Proteome of wild-type Leishmania donovani axenic amastigotes (1 to 248 of 2482)

Wild-type Leishmania donovani promastigotes were differentiated in culture into axenic amastigotes, grown at 37 °C in 5% CO2 in a stage-specific medium, and whole-cell lysates were analysed. Amastigotes are the form that lives inside mammalian macrophages and causes disease. Axenic amastigotes model this stage without host cells, but they do not fully reproduce parasites that grow inside macrophages.

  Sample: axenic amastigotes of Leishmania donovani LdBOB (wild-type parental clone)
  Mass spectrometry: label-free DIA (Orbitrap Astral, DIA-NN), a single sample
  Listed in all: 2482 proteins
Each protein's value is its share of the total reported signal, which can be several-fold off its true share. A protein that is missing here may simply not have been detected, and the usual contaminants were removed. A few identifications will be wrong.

| gene | description | share (%) |
| --- | --- | --- |
| CGC21_31700 | 10 kDa heat shock protein, putative | 2.9 |
| CGC20_12680 | Heat shock 70-related protein 1, mitochondrial, putative | 2.9 |
| LDBPK_352260 | Kinetoplastid membrane protein-11 | 2.4 |
| CGC20_3125 | Ubiquitin-ribosomal protein eL40 fusion protein | 2.3 |
| CGC20_34850 | Nucleoside diphosphate kinase | 1.5 |
| LDBPK_081290 | Tubulin beta chain | 1.3 |
| CGC20_26285 | 2,4-dihydroxyhept-2-ene-1,7-dioic acid aldolase, putative | 1.3 |
| CGC21_7695 | CS domain family protein | 1.2 |
| CGC21_33855 | Phosphotransferase | 1.1 |
| CGC20_38330 | phosphopyruvate hydratase | 0.86 |
| CGC20_26860 | Eukaryotic translation initiation factor 5A | 0.83 |
| CGC20_38485 | Calpain-like cysteine peptidase, putative | 0.78 |
| CGC20_37975 | Elongation factor 1-alpha | 0.73 |
| LDBPK_302480 | Heat shock 70-related protein 1, mitochondrial, putative | 0.69 |
| CGC20_28900 | Chaperonin GroL | 0.69 |
| CGC20_26690 | Aldehyde dehydrogenase family protein | 0.66 |
| CGC20_27950 | Adenosylhomocysteinase | 0.64 |
| LDBPK_251210 | ATP synthase subunit beta | 0.63 |
| LDBPK_330350 | Heat shock protein 83-1 | 0.6 |
| CGC20_28895 | Chaperonin GroL | 0.58 |
| CGC20_23995 | Isochorismatase family protein | 0.55 |
| CGC20_17425 | Tubulin alpha chain | 0.54 |
| LDBPK_110640 | Aminopeptidase, putative | 0.53 |
| CGC21_25390 | Uncharacterized protein | 0.52 |
| CGC20_28025 | Nascent polypeptide-associated complex subunit beta | 0.52 |
| LDBPK_281310 | Glucose-regulated protein 78, putative | 0.51 |
| CGC21_37320 | Carboxypeptidase Taq (M32) metallopeptidase family protein | 0.51 |
| LDBPK_354790 | Glycine cleavage system H protein | 0.5 |
| CGC21_24145 | Arginine N-methyltransferase, type III, putative | 0.5 |
| CGC21_17865 | Beta-eliminating lyase family protein | 0.48 |
| CGC20_12155 | IgE-dependent histamine-releasing factor, putative | 0.48 |
| CGC20_24350 | ATP synthase subunit alpha, mitochondrial | 0.47 |
| CGC20_29085 | Universal minicircle sequence binding protein, putative | 0.47 |
| CGC21_8540 | Peptidyl-prolyl cis-trans isomerase | 0.47 |
| CGC21_4495 | Carboxypeptidase Taq (M32) metallopeptidase family protein | 0.46 |
| CGC21_27490 | alanine transaminase | 0.44 |
| CGC21_13175 | Universal minicircle sequence binding protein (UMSBP), putative | 0.44 |
| LDBPK_341620 | P25-alpha family protein | 0.44 |
| CGC20_19235 | Flagellum targeting protein kharon1, putative | 0.44 |
| CGC21_5625 | Pyruvate kinase | 0.43 |
| LDBPK_310090 | C3H1-type domain-containing protein | 0.41 |
| CGC20_30055 | Ribonucleoprotein p18, mitochondrial, putative | 0.41 |
| CGC20_35035 | Dihydrolipoyl dehydrogenase | 0.39 |
| LDBPK_280900 | RNA binding protein rbp16, putative | 0.38 |
| LDBPK_270130 | WW domain/Zinc finger C-x8-C-x5-C-x3-H type (And similar), putative | 0.38 |
| LDBPK_020710 | Metallo-peptidase, Clan MA(E), Family M3 | 0.37 |
| CGC21_37710 | L-dopachrome isomerase | 0.35 |
| CGC20_13545 | Ribosomal protein S10 | 0.35 |
| CGC21_16655 | Transketolase | 0.34 |
| CGC20_28120 | Cysteine synthase | 0.34 |
| LDBPK_340870 | Elongation factor 1-beta | 0.33 |
| CGC21_1410 | thioredoxin-dependent peroxiredoxin | 0.32 |
| LDBPK_201350 | Calpain-like cysteine peptidase, putative | 0.32 |
| FeSODA | Superoxide dismutase | 0.32 |
| CGC20_32150 | DnaJ domain family protein | 0.31 |
| LDBPK_270510 | Calpain-like cysteine peptidase, putative | 0.31 |
| CGC21_32995 | Carboxypeptidase Taq (M32) metallopeptidase family protein | 0.3 |
| CGC21_22615 | Glycoprotein 96-92, putative | 0.3 |
| CGC20_36050 | Isocitrate dehydrogenase | 0.29 |
| CGC20_8040 | Calmodulin | 0.29 |
| LDBPK_141450 | inositol-3-phosphate synthase | 0.28 |
| CGC21_38040 | guanylate kinase | 0.27 |
| LDBPK_110630 | Aminopeptidase, putative | 0.27 |
| CGC21_33715 | Pyrroline-5-carboxylate reductase | 0.27 |
| CGC20_2230 | Hypothetical_protein_conserved | 0.26 |
| CGC21_32425 | Carbon-nitrogen hydrolase family protein | 0.26 |
| CGC21_36940 | Prolyl endopeptidase | 0.26 |
| FeSODB1 | Superoxide dismutase | 0.25 |
| CGC21_11680 | Amidohydrolase family protein | 0.24 |
| CGC21_11715 | Biotin--[acetyl-CoA-carboxylase] ligase | 0.23 |
| CGC20_12715 | Antigen LACK | 0.23 |
| PDI | Protein disulfide isomerase | 0.22 |
| PCNA | Proliferating cell nuclear antigen | 0.22 |
| CGC20_29070 | Poly-zinc finger protein 2, putative | 0.22 |
| iunh | Inosine-uridine preferring nucleoside hydrolase | 0.21 |
| LDBPK_365240 | 40S ribosomal protein SA, putative | 0.21 |
| CGC20_9730 | H1 histone-like protein | 0.21 |
| CGC20_30705 | Proteasome subunit alpha type | 0.21 |
| CGC21_9410 | Trypanothione reductase | 0.21 |
| CGC21_23385 | Core histone H2A/H2B/H3/H4 family protein | 0.2 |
| CGC21_9640 | S-methyl-5'-thioadenosine phosphorylase | 0.2 |
| CGC20_1975 | Uracil phosphoribosyltransferase | 0.2 |
| CGC21_13040 | RanBP2-type domain-containing protein | 0.2 |
| LDBPK_140960 | Protein phosphatase 2C-like protein | 0.2 |
| LDBPK_365350 | 40S ribosomal protein SA, putative | 0.19 |
| LDBPK_071150 | RNA binding protein-like protein | 0.19 |
| CGC20_11340 | Glutathione S-transferase, N-terminal domain family protein | 0.19 |
| CGC20_18475 | Endoribonuclease L-PSP (Pb5), putative | 0.19 |
| LDBPK_242200 | 3-hydroxy-3-methylglutaryl-CoA synthase, putative | 0.19 |
| CGC21_14295 | glycine--tRNA ligase | 0.19 |
| CGC20_0740 | Small ribosomal subunit protein eS1 | 0.19 |
| CGC21_24990 | Transaldolase | 0.19 |
| CGC20_14125 | Isopentenyl-diphosphate delta-isomerase (Type II), putative | 0.19 |
| CGC20_28920 | Phosphomannomutase | 0.19 |
| CGC20_21935 | Proteasome subunit alpha type | 0.18 |
| CGC20_9760 | Small nuclear ribonucleoprotein Sm D2 | 0.18 |
| LDBPK_292470 | aspartyl aminopeptidase | 0.18 |
| CGC20_37465 | Histone H2B | 0.18 |
| CGC21_6055 | Zinc finger protein family member, putative | 0.18 |
| LDBPK_100480 | 4F5 protein family/Zinc-binding, putative | 0.17 |
| CGC20_33585 | Profilin | 0.17 |
| LDBPK_050970 | 3-mercaptopyruvate sulfurtransferase | 0.17 |
| asat | Aminotransferase class I and II family protein | 0.17 |
| LDBPK_221370 | 40S ribosomal protein L14, putative | 0.17 |
| CGC21_29065 | Phosphatase-like protein | 0.17 |
| CGC21_32100 | Peptidase M3 family protein | 0.17 |
| LDBPK_350320 | serine C-palmitoyltransferase | 0.17 |
| CGC20_25500 | Thioredoxin-like family protein | 0.17 |
| CGC20_33550 | Aldo/keto reductase family protein | 0.16 |
| CGC20_18560 | thioredoxin-dependent peroxiredoxin | 0.16 |
| CGC20_17395 | Alba family protein | 0.16 |
| LDBPK_353060 | lactoylglutathione lyase | 0.16 |
| CGC21_16660 | 40S ribosomal protein S8 | 0.16 |
| CGC21_36480 | S-adenosylmethionine synthase | 0.16 |
| CGC20_22350 | Histone H2A | 0.16 |
| LDBPK_280650 | Dynein heavy chain, putative | 0.16 |
| CGC21_14095 | NIPSNAP family protein | 0.16 |
| LDBPK_210490 | NTF2 domain-containing protein | 0.16 |
| CGC20_7945 | Mitochondrial RNA binding protein 2 | 0.15 |
| LDBPK_251010 | Dynein heavy chain, putative | 0.15 |
| CGC21_30915 | Mitochondrial RNA binding protein 1 | 0.15 |
| LDBPK_342350 | Flagellar attachment zone protein 1 conserved domain-containing protein | 0.15 |
| LDBPK_360420 | Uncharacterized protein | 0.15 |
| CGC20_35835 | Glycerol-3-phosphate dehydrogenase | 0.15 |
| CGC21_4565 | Proteasome subunit alpha type | 0.15 |
| CGC21_31080 | Ras family protein | 0.15 |
| CGC20_18760 | phosphoglycerate mutase (2,3-diphosphoglycerate-independent) | 0.15 |
| CGC21_3410 | RNA recognition motif family protein | 0.15 |
| LDBPK_366520 | Carboxypeptidase, putative | 0.14 |
| CGC20_15515 | Xaa-Pro dipeptidase | 0.14 |
| RAN | GTP-binding nuclear protein | 0.14 |
| CGC20_25685 | CPC cysteine peptidase, Clan CA, family C1, Cathepsin B-like | 0.14 |
| CGC21_11725 | Uncharacterized protein | 0.14 |
| LDBPK_320890 | Hypothetical_protein_conserved | 0.14 |
| LDBPK_291990 | Uncharacterized protein | 0.13 |
| CGC21_1055 | 14-3-3 family protein | 0.13 |
| CGC20_29745 | Proteasome subunit beta | 0.13 |
| CGC21_7830 | peptidylprolyl isomerase | 0.13 |
| CGC21_13965 | 14-3-3 family protein | 0.13 |
| CGC20_25815 | ADF/Cofilin | 0.13 |
| CGC20_18555 | Peptidyl-prolyl cis-trans isomerase | 0.13 |
| CGC20_7795 | Bacterial trigger factor protein (TF) C-terminus family protein | 0.13 |
| CGC20_20610 | Nucleolar protein family a member-like protein | 0.12 |
| LDBPK_060010 | Histone H4 | 0.12 |
| CGC21_3280 | Aconitate hydratase | 0.12 |
| CGC20_18425 | Pteridine reductase | 0.12 |
| LDBPK_080330 | Mitochondrial associated ribonuclease, putative | 0.12 |
| LDBPK_161760 | Clu domain-containing protein | 0.12 |
| LDBPK_160550 | aspartate carbamoyltransferase | 0.12 |
| CGC20_27920 | ATP-dependent protease HslVU, peptidase subunit | 0.12 |
| CGC21_28135 | protein-disulfide reductase | 0.12 |
| CGC21_17635 | mannose-1-phosphate guanylyltransferase | 0.12 |
| CGC21_30455 | D-lactate dehydrogenase (cytochrome) | 0.12 |
| LDBPK_091020 | Elongation factor-1 gamma | 0.12 |
| CGC21_1920 | Putative lysine decarboxylase family protein | 0.12 |
| CGC20_29810 | Elongation factor 2 | 0.12 |
| CGC21_18470 | Calmodulin-like protein containing EF hand domain | 0.12 |
| CGC21_34675 | Centromere/microtubule binding protein cbf5, putative | 0.12 |
| CGC20_36355 | Dual specificity phosphatase, catalytic domain family protein | 0.11 |
| CGC21_14020 | Uncharacterized protein | 0.11 |
| LDBPK_161100 | Ubiquitin-fold modifier 1 | 0.11 |
| nh2 | Inosine-guanine nucleoside hydrolase, putative | 0.11 |
| LDBPK_344070 | FHA domain/BRCA1 C Terminus (BRCT) domain/twin BRCT domain containing protein, putative | 0.11 |
| CGC20_10175 | Hypothetical_protein_conserved | 0.11 |
| CGC20_35930 | SRP40, C-terminal domain containing protein, putative | 0.11 |
| LDBPK_180700 | Citrate synthase | 0.11 |
| CGC20_28355 | ATP synthase (E/31 kDa) subunit family protein | 0.11 |
| CGC20_7325 | 4-methyl-5(Beta-hydroxyethyl)-thiazole monophosphate synthesis protein, putative | 0.11 |
| CGC20_22595 | La RNA binding protein, putative | 0.11 |
| CGC20_2845 | Calreticulin | 0.11 |
| LDBPK_230810 | Uncharacterized protein | 0.11 |
| LDBPK_250550 | Scd6-like Sm domain containing protein, putative | 0.1 |
| CGC20_7835 | Histone H2B | 0.1 |
| CGC21_12970 | Fructose-bisphosphate aldolase | 0.1 |
| CGC20_1425 | Proteasome alpha 7 subunit, putative | 0.1 |
| CGC20_26950 | Hypothetical_protein_conserved | 0.1 |
| LDBPK_040770 | Nascent polypeptide associated complex subunit-like protein, copy 1 | 0.1 |
| LDBPK_170300 | Cystathionine beta-synthase | 0.1 |
| CGC20_15690 | 60S ribosomal protein L11 (L5, L16) | 0.1 |
| CGC20_11785 | Signal recognition particle 54 kDa protein | 0.098 |
| LDBPK_312060 | Succinyl-diaminopimelate desuccinylase-like protein | 0.098 |
| CGC20_14840 | 60S ribosomal protein L27A/L29, putative | 0.097 |
| LDBPK_322560 | Tetratricopeptide repeat family protein | 0.096 |
| CGC20_16155 | Centrin, putative | 0.096 |
| LDBPK_360590 | Ubiquitin-like protein, putative | 0.096 |
| CGC21_27960 | HMG (High mobility group) box family protein | 0.095 |
| LDBPK_290060 | tryptophan--tRNA ligase | 0.095 |
| LDBPK_030260 | FYVE-type domain-containing protein | 0.095 |
| LDBPK_141540 | C2 domain-containing protein | 0.095 |
| CGC20_29090 | Proteasome subunit alpha type | 0.094 |
| LDBPK_101200 | PAB1-binding protein, putative | 0.094 |
| LDBPK_040570 | Spermidine synthase | 0.093 |
| LDBPK_010300 | 4F5 protein family, putative | 0.093 |
| CGC21_9695 | Dipeptidyl peptidase 3 | 0.093 |
| LDBPK_301440 | N-acyl-L-amino acid amidohydrolase, putative | 0.093 |
| CGC20_11625 | fumarate hydratase | 0.092 |
| CGC20_19020 | Chaperone protein DNAj, putative | 0.091 |
| LDBPK_353150 | Probable eukaryotic initiation factor 4A | 0.091 |
| LDBPK_300580 | Uncharacterized protein | 0.091 |
| CGC21_15580 | Glucose transporter, lmgt1 | 0.09 |
| CGC21_22970 | Glutamate dehydrogenase | 0.09 |
| CGC20_24015 | Proteasome subunit beta | 0.089 |
| LDBPK_181340 | Uncharacterized protein | 0.089 |
| CGC20_35010 | Glucosamine-6-phosphate isomerase | 0.089 |
| CGC21_8920 | Pyruvate dehydrogenase E1 component subunit beta | 0.089 |
| CGC21_6000 | Hypothetical_protein_conserved | 0.089 |
| LDBPK_282450 | DNA topoisomerase 2 | 0.088 |
| CGC20_14015 | Proteasome subunit beta | 0.087 |
| CGC21_24350 | 60S ribosomal protein L19, putative | 0.087 |
| LDBPK_365830 | Adenylyl cyclase-associated protein, putative | 0.087 |
| LDBPK_251600 | Mitochondrial RNA binding complex 1 subunit | 0.087 |
| LDBPK_360840 | Calpain catalytic domain-containing protein | 0.087 |
| CGC20_10960 | Hypothetical_protein_conserved | 0.085 |
| LDBPK_220180 | Uncharacterized protein | 0.085 |
| LDBPK_321130 | Sm protein G | 0.085 |
| LDBPK_350290 | Uncharacterized protein | 0.084 |
| LDBPK_366440 | Sucrase/ferredoxin-like, putative | 0.084 |
| CGC21_9085 | Translation initiation factor eIF3 subunit family protein | 0.084 |
| LDBPK_191460 | Cysteine peptidase A (CBA) | 0.083 |
| CGC20_15170 | glycerol kinase | 0.083 |
| CGC20_20280 | Proteasome subunit beta | 0.083 |
| CGC20_4165 | Peptidyl-prolyl cis-trans isomerase | 0.083 |
| LDBPK_220009 | Heat shock protein DNAJ, putative | 0.08 |
| LDBPK_181510 | Plasma membrane ATPase | 0.079 |
| CGC21_10255 | 3-hydroxyacyl-ACP dehydratase, putative | 0.079 |
| APx | Cytochrome c peroxidase, mitochondrial | 0.079 |
| CGC21_10175 | Acetylornithine deacetylase (ArgE) | 0.079 |
| LDBPK_354030 | 4E-interacting protein, putative | 0.079 |
| CGC20_16875 | Ubiquitin-conjugating enzyme family protein | 0.079 |
| KYNU | Kynureninase | 0.079 |
| CGC20_17345 | 40S ribosomal protein S12 | 0.079 |
| CGC20_36310 | Eukaryotic translation initiation factor 1A, putative | 0.079 |
| LDBPK_261960 | Hypothetical_protein_conserved | 0.078 |
| CGC20_12870 | Dihydrolipoamide acetyltransferase component of pyruvate dehydrogenase complex | 0.078 |
| CGC20_20665 | Small nuclear ribonucleoprotein Sm D3 | 0.078 |
| CGC21_30445 | Aminotransferase class IV family protein | 0.077 |
| LDBPK_332880 | Eukaryotic translation initiation factor 5B | 0.076 |
| CGC20_9630 | Actin | 0.076 |
| Pa | Proteasome subunit alpha type | 0.076 |
| LDBPK_342680 | Regulatory subunit of protein kinase a-like protein | 0.076 |
| CGC21_27690 | D-lactate dehydrogenase (cytochrome) | 0.075 |
| LDBPK_071020 | Splicing factor ptsr1-like protein | 0.075 |
| CGC20_22930 | Stress-induced protein 1 | 0.075 |
| CGC21_12910 | 3-hydroxyacyl-CoA dehydrogenase, NAD binding domain family protein | 0.075 |
| CGC21_16815 | Pyridoxal phosphate homeostasis protein | 0.075 |
| CGC21_17275 | propanoyl-CoA C-acyltransferase | 0.075 |
| LDBPK_342390 | Kinesin | 0.074 |
| CGC21_19435 | RNA binding protein | 0.074 |

Mitochondrial chaperones (HSP10, HSP70, chaperonin GroL) and kinetoplastid membrane protein-11 are at the top. Glycolytic and mitochondrial enzymes such as enolase, pyruvate kinase and ATP synthase subunits are also prominent. Ribosomal proteins rank comparatively low, with few among the leading entries.